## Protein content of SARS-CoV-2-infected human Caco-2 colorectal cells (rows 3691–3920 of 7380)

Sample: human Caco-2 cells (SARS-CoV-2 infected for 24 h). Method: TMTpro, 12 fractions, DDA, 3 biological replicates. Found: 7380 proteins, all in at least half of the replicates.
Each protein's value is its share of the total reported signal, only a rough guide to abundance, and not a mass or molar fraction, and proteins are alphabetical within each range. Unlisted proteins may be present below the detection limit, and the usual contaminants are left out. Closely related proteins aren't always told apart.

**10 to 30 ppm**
• ACBD6, Acyl-CoA-binding domain-containing protein 6 [Q9BR61]
• AIFM2, Ferroptosis suppressor protein 1 [Q9BRQ8]
• ALG8, Dolichyl pyrophosphate Glc1Man9GlcNAc2 alpha-1,3-glucosyltransferase [Q9BVK2]
• ANAPC2, Anaphase-promoting complex subunit 2 [Q9UJX6]
• ANKRD17, Ankyrin repeat domain-containing protein 17 [O75179]
• ARHGAP26, Rho GTPase-activating protein 26 [Q9UNA1]
• ATP11A, Phospholipid-transporting ATPase IH [P98196]
• ATP11B, Phospholipid-transporting ATPase IF [Q9Y2G3]
• AURKB, Aurora kinase B [Q96GD4]
• B4GALT1, Beta-1,4-galactosyltransferase 1 [P15291]
• BABAM1, BRISC and BRCA1-A complex member 1 [Q9NWV8]
• BCAP29, B-cell receptor-associated protein 29 [Q9UHQ4]
• BICC1, Protein bicaudal C homolog 1 [Q9H694]
• BRI3BP, BRI3-binding protein [Q8WY22]
• BUD13, BUD13 homolog [Q9BRD0]
• C8orf33, UPF0488 protein C8orf33 [Q9H7E9]
• CANT1, Soluble calcium-activated nucleotidase 1 [Q8WVQ1]
• CAPN5, Calpain-5 [O15484]
• CASP7, Caspase-7 [P55210]
• CASP8, Caspase-8 [Q14790]
• CC2D1B, Coiled-coil and C2 domain-containing protein 1B [Q5T0F9]
• CCDC134, Coiled-coil domain-containing protein 134 [Q9H6E4]
• CCDC97, Coiled-coil domain-containing protein 97 [Q96F63]
• CCNA2, Cyclin-A2 [P20248]
• CDCP1, CUB domain-containing protein 1 [Q9H5V8]
• CDK9, Cyclin-dependent kinase 9 [P50750]
• CDKAL1, Threonylcarbamoyladenosine tRNA methylthiotransferase [Q5VV42]
• CEP55, Centrosomal protein of 55 kDa [Q53EZ4]
• CFDP1, Craniofacial development protein 1 [Q9UEE9]
• CHKA, Choline kinase alpha [P35790]
• CHUK, Inhibitor of nuclear factor kappa-B kinase subunit alpha [O15111]
• CNOT10, CCR4-NOT transcription complex subunit 10 [Q9H9A5]
• CNOT11, CCR4-NOT transcription complex subunit 11 [Q9UKZ1]
• CNOT2, CCR4-NOT transcription complex subunit 2 [Q9NZN8]
• COA6, Cytochrome c oxidase assembly factor 6 homolog [Q5JTJ3]
• COA7, Cytochrome c oxidase assembly factor 7 [Q96BR5]
• COBL, Protein cordon-bleu [O75128]
• COG6, Conserved oligomeric Golgi complex subunit 6 [Q9Y2V7]
• COL12A1, Collagen alpha-1(XII) chain [Q99715]
• COPS7A, COP9 signalosome complex subunit 7a [Q9UBW8]
• COPS7B, COP9 signalosome complex subunit 7b [Q9H9Q2]
• COQ8B, Atypical kinase COQ8B, mitochondrial [Q96D53]
• CTNNAL1, Alpha-catulin [Q9UBT7]
• CWC25, Pre-mRNA-splicing factor CWC25 homolog [Q9NXE8]
• CYBC1, Cytochrome b-245 chaperone 1 [Q9BQA9]
• CYP24A1, 1,25-dihydroxyvitamin D(3) 24-hydroxylase, mitochondrial [Q07973]
• CYP2S1, Cytochrome P450 2S1 [Q96SQ9]
• DDX19B, ATP-dependent RNA helicase DDX19B [Q9UMR2]
• DENND10, DENN domain-containing protein 10 [Q8TCE6]
• DGLUCY, D-glutamate cyclase, mitochondrial [Q7Z3D6]
• DHX34, Probable ATP-dependent RNA helicase DHX34 [Q14147]
• DNA2, DNA replication ATP-dependent helicase/nuclease DNA2 [P51530]
• DNAJC21, DnaJ homolog subfamily C member 21 [Q5F1R6]
• DNTTIP1, Deoxynucleotidyltransferase terminal-interacting protein 1 [Q9H147]
• DPP7, Dipeptidyl peptidase 2 [Q9UHL4]
• DYNLT1, Dynein light chain Tctex-type 1 [P63172]
• ECT2, Protein ECT2 [Q9H8V3]
• EPS8, Epidermal growth factor receptor kinase substrate 8 [Q12929]
• EXD2, Exonuclease 3'-5' domain-containing protein 2 [Q9NVH0]
• FAIM, Fas apoptotic inhibitory molecule 1 [Q9NVQ4]
• FAM118B, Protein FAM118B [Q9BPY3]
• FAM210A, Protein FAM210A [Q96ND0]
• FER, Tyrosine-protein kinase Fer [P16591]
• FGD4, FYVE, RhoGEF and PH domain-containing protein 4 [Q96M96]
• FNBP4, Formin-binding protein 4 [Q8N3X1]
• FTH1, Ferritin heavy chain [P02794]
• FUCA1, Tissue alpha-L-fucosidase [P04066]
• GAMT, Guanidinoacetate N-methyltransferase [Q14353]
• GBE1, 1,4-alpha-glucan-branching enzyme [Q04446]
• GFER, FAD-linked sulfhydryl oxidase ALR [P55789]
• GNG5, Guanine nucleotide-binding protein G(I)/G(S)/G(O) subunit gamma-5 [P63218]
• GOLGA7, Golgin subfamily A member 7 [Q7Z5G4]
• GPD1L, Glycerol-3-phosphate dehydrogenase 1-like protein [Q8N335]
• GPR89B, Golgi pH regulator B [P0CG08]
• GPRC5C, G-protein coupled receptor family C group 5 member C [Q9NQ84]
• GRHL2, Grainyhead-like protein 2 homolog [Q6ISB3]
• H1-1, Histone H1.1 [Q02539]
• H6PD, GDH/6PGL endoplasmic bifunctional protein [O95479]
• HAGH, Hydroxyacylglutathione hydrolase, mitochondrial [Q16775]
• HDGFL3, Hepatoma-derived growth factor-related protein 3 [Q9Y3E1]
• HID1, Protein HID1 [Q8IV36]
• HMGCR, 3-hydroxy-3-methylglutaryl-coenzyme A reductase [P04035]
• HPCAL1, Hippocalcin-like protein 1 [P37235]
• HPF1, Histone PARylation factor 1 [Q9NWY4]
• HSPA2, Heat shock-related 70 kDa protein 2 [P54652]
• IAH1, Isoamyl acetate-hydrolyzing esterase 1 homolog [Q2TAA2]
• IFIT5, Interferon-induced protein with tetratricopeptide repeats 5 [Q13325]
• IKZF3, Zinc finger protein Aiolos [Q9UKT9]
• INCENP, Inner centromere protein [Q9NQS7]
• INTS14, Integrator complex subunit 14 [Q96SY0]
• INTS5, Integrator complex subunit 5 [Q6P9B9]
• IQGAP3, Ras GTPase-activating-like protein IQGAP3 [Q86VI3]
• IRF2BP1, Interferon regulatory factor 2-binding protein 1 [Q8IU81]
• ISCA2, Iron-sulfur cluster assembly 2 homolog, mitochondrial [Q86U28]
• ISOC2, Isochorismatase domain-containing protein 2 [Q96AB3]
• JAK1, Tyrosine-protein kinase JAK1 [P23458]
• KAT8, Histone acetyltransferase KAT8 [Q9H7Z6]
• KIF1A, Kinesin-like protein KIF1A [Q12756]
• LAMTOR3, Ragulator complex protein LAMTOR3 [Q9UHA4]
• LANCL2, LanC-like protein 2 [Q9NS86]
• LARP7, La-related protein 7 [Q4G0J3]
• LDAH, Lipid droplet-associated hydrolase [Q9H6V9]
• LMCD1, LIM and cysteine-rich domains protein 1 [Q9NZU5]
• LRRC8A, Volume-regulated anion channel subunit LRRC8A [Q8IWT6]
• LRSAM1, E3 ubiquitin-protein ligase LRSAM1 [Q6UWE0]
• LYPLAL1, Lysophospholipase-like protein 1 [Q5VWZ2]
• MAP4K5, Mitogen-activated protein kinase kinase kinase kinase 5 [Q9Y4K4]
• MAPRE3, Microtubule-associated protein RP/EB family member 3 [Q9UPY8]
• MAZ, Myc-associated zinc finger protein [P56270]
• MDK, Midkine [P21741]
• MECP2, Methyl-CpG-binding protein 2 [P51608]
• MGAT4B, Alpha-1,3-mannosyl-glycoprotein 4-beta-N-acetylglucosaminyltransferase B [Q9UQ53]
• MICALL1, MICAL-like protein 1 [Q8N3F8]
• MMP14, Matrix metalloproteinase-14 [P50281]
• MNAT1, CDK-activating kinase assembly factor MAT1 [P51948]
• MRM3, rRNA methyltransferase 3, mitochondrial [Q9HC36]
• MRPL34, Large ribosomal subunit protein bL34m [Q9BQ48]
• MRPL35, Large ribosomal subunit protein bL35m [Q9NZE8]
• MRPS11, Small ribosomal subunit protein uS11m [P82912]
• MSH3, DNA mismatch repair protein Msh3 [P20585]
• MTX3, Metaxin-3 [Q5HYI7]
• MYORG, Myogenesis-regulating glycosidase [Q6NSJ0]
• NAGA, Alpha-N-acetylgalactosaminidase [P17050]
• NAGLU, Alpha-N-acetylglucosaminidase [P54802]
• NCK1, SH2/SH3 adapter protein NCK1 [P16333]
• NDUFB3, NADH dehydrogenase [ubiquinone] 1 beta subcomplex subunit 3 [O43676]
• NDUFB5, NADH dehydrogenase [ubiquinone] 1 beta subcomplex subunit 5, mitochondrial [O43674]
• NECAP1, Adaptin ear-binding coat-associated protein 1 [Q8NC96]
• NEK9, Serine/threonine-protein kinase Nek9 [Q8TD19]
• NFATC2IP, NFATC2-interacting protein [Q8NCF5]
• NFKB1, Nuclear factor NF-kappa-B p105 subunit [P19838]
• NFYA, Nuclear transcription factor Y subunit alpha [P23511]
• NHERF2, Na(+)/H(+) exchange regulatory cofactor NHE-RF2 [Q15599]
• NOP10, H/ACA ribonucleoprotein complex subunit 3 [Q9NPE3]
• NRBF2, Nuclear receptor-binding factor 2 [Q96F24]
• NSL1, Kinetochore-associated protein NSL1 homolog [Q96IY1]
• NSRP1, Nuclear speckle splicing regulatory protein 1 [Q9H0G5]
• NUB1, NEDD8 ultimate buster 1 [Q9Y5A7]
• NUBPL, Iron-sulfur cluster transfer protein NUBPL [Q8TB37]
• NUDCD3, NudC domain-containing protein 3 [Q8IVD9]
• NUDT3, Diphosphoinositol polyphosphate phosphohydrolase 1 [O95989]
• NUDT4B, Diphosphoinositol polyphosphate phosphohydrolase NUDT4B [A0A024RBG1]
• NUF2, Kinetochore protein Nuf2 [Q9BZD4]
• OCC1, Overexpressed in colon carcinoma 1 protein [Q8TAD7]
• OCRL, Inositol polyphosphate 5-phosphatase OCRL [Q01968]
• OPLAH, 5-oxoprolinase [O14841]
• ORC5, Origin recognition complex subunit 5 [O43913]
• PCM1, Pericentriolar material 1 protein [Q15154]
• PIGK, GPI-anchor transamidase [Q92643]
• PITHD1, PITH domain-containing protein 1 [Q9GZP4]
• PKN2, Serine/threonine-protein kinase N2 [Q16513]
• PLAU, Urokinase-type plasminogen activator [P00749]
• PLEKHG3, Pleckstrin homology domain-containing family G member 3 [A1L390]
• POFUT2, GDP-fucose protein O-fucosyltransferase 2 [Q9Y2G5]
• POLR1F, DNA-directed RNA polymerase I subunit RPA43 [Q3B726]
• POLR2G, DNA-directed RNA polymerase II subunit RPB7 [P62487]
• POLR2K, DNA-directed RNA polymerases I, II, and III subunit RPABC4 [P53803]
• POLR3B, DNA-directed RNA polymerase III subunit RPC2 [Q9NW08]
• PPFIBP2, Liprin-beta-2 [Q8ND30]
• PRKD2, Serine/threonine-protein kinase D2 [Q9BZL6]
• PRMT3, Protein arginine N-methyltransferase 3 [O60678]
• PTER, N-acetyltaurine hydrolase [Q96BW5]
• PTPN12, Tyrosine-protein phosphatase non-receptor type 12 [Q05209]
• PUM1, Pumilio homolog 1 [Q14671]
• QRICH1, Transcriptional regulator QRICH1 [Q2TAL8]
• RAB11A, Ras-related protein Rab-11A [P62491]
• RAB11B, Ras-related protein Rab-11B [Q15907]
• RAB23, Ras-related protein Rab-23 [Q9ULC3]
• RAB32, Ras-related protein Rab-32 [Q13637]
• RAB43, Ras-related protein Rab-43 [Q86YS6]
• RABL6, Rab-like protein 6 [Q3YEC7]
• RANBP6, Ran-binding protein 6 [O60518]
• RAP2B, Ras-related protein Rap-2b [P61225]
• RARS2, Probable arginine--tRNA ligase, mitochondrial [Q5T160]
• RBIS, Ribosomal biogenesis factor [Q8N0T1]
• RCOR2, REST corepressor 2 [Q8IZ40]
• RDH13, Retinol dehydrogenase 13 [Q8NBN7]
• RIMOC1, RAB7A-interacting MON1-CCZ1 complex subunit 1 [A6NDU8]
• RMND1, Required for meiotic nuclear division protein 1 homolog [Q9NWS8]
• RNF13, E3 ubiquitin-protein ligase RNF13 [O43567]
• RPE, Ribulose-phosphate 3-epimerase [Q96AT9]
• RPP38, Ribonuclease P protein subunit p38 [P78345]
• RPS19BP1, Active regulator of SIRT1 [Q86WX3]
• RUFY1, RUN and FYVE domain-containing protein 1 [Q96T51]
• SCAF1, Splicing factor, arginine/serine-rich 19 [Q9H7N4]
• SCAF4, SR-related and CTD-associated factor 4 [O95104]
• SCRN2, Secernin-2 [Q96FV2]
• SETD2, Histone-lysine N-methyltransferase SETD2 [Q9BYW2]
• SH3BP1, SH3 domain-binding protein 1 [Q9Y3L3]
• SH3GLB1, Endophilin-B1 [Q9Y371]
• SHROOM2, Protein Shroom2 [Q13796]
• SLC12A4, Solute carrier family 12 member 4 [Q9UP95]
• SLC25A17, Peroxisomal membrane protein PMP34 [O43808]
• SLC34A2, Sodium-dependent phosphate transport protein 2B [O95436]
• SLC35F6, Solute carrier family 35 member F6 [Q8N357]
• SLFN5, Schlafen family member 5 [Q08AF3]
• SLU7, Pre-mRNA-splicing factor SLU7 [O95391]
• SMARCA2, SWI/SNF-related matrix-associated actin-dependent regulator of chromatin subfamily A member 2 [P51531]
• SNX17, Sorting nexin-17 [Q15036]
• SNX4, Sorting nexin-4 [O95219]
• SUPT4H1, Transcription elongation factor SPT4 [P63272]
• SYVN1, E3 ubiquitin-protein ligase synoviolin [Q86TM6]
• TBC1D23, TBC1 domain family member 23 [Q9NUY8]
• TBC1D5, TBC1 domain family member 5 [Q92609]
• TDP2, Tyrosyl-DNA phosphodiesterase 2 [O95551]
• TIMM21, Mitochondrial import inner membrane translocase subunit Tim21 [Q9BVV7]
• TJP3, Tight junction protein ZO-3 [O95049]
• TOM1, Target of Myb1 membrane trafficking protein [O60784]
• TOR1A, Torsin-1A [O14656]
• TOR4A, Torsin-4A [Q9NXH8]
• TPK1, Thiamine pyrophosphokinase 1 [Q9H3S4]
• TRAPPC6B, Trafficking protein particle complex subunit 6B [Q86SZ2]
• TRUB1, Pseudouridylate synthase TRUB1 [Q8WWH5]
• TSSC4, U5 small nuclear ribonucleoprotein TSSC4 [Q9Y5U2]
• TTK, Dual specificity protein kinase TTK [P33981]
• TUBGCP3, Gamma-tubulin complex component 3 [Q96CW5]
• UBQLN4, Ubiquilin-4 [Q9NRR5]
• UQCC1, Ubiquinol-cytochrome c reductase complex assembly factor 1 [Q9NVA1]
• UQCC2, Ubiquinol-cytochrome c reductase complex assembly factor 2 [Q9BRT2]
• URB2, Unhealthy ribosome biogenesis protein 2 homolog [Q14146]
• USP18, Ubl carboxyl-terminal hydrolase 18 [Q9UMW8]
• VAV2, Guanine nucleotide exchange factor VAV2 [P52735]
• VPS11, Vacuolar protein sorting-associated protein 11 homolog [Q9H270]
• VTI1B, Vesicle transport through interaction with t-SNAREs homolog 1B [Q9UEU0]
• WDR6, tRNA (34-2'-O)-methyltransferase regulator WDR6 [Q9NNW5]
• YIPF3, Protein YIPF3 [Q9GZM5]
• YIPF5, Protein YIPF5 [Q969M3]
• ZC3H7A, Zinc finger CCCH domain-containing protein 7A [Q8IWR0]
• ZNF706, Zinc finger protein 706 [Q9Y5V0]
• ZNF787, Zinc finger protein 787 [Q6DD87]